**Caprin1 Caprin-1 isoform X1 in Mesocricetus auratus [A0A1U7QF88]**

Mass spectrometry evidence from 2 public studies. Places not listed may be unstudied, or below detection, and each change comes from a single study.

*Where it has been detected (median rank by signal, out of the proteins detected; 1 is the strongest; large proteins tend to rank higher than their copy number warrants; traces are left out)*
• BHK-21 cells: rank 490 of 7000 (1 study)
• inferior colliculus: rank 1800 of 5000 (1 study)

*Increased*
• 4 °C cold exposure vs 37 °C — hamster BHK-21 fibroblast cells — 1.4-fold (n=4)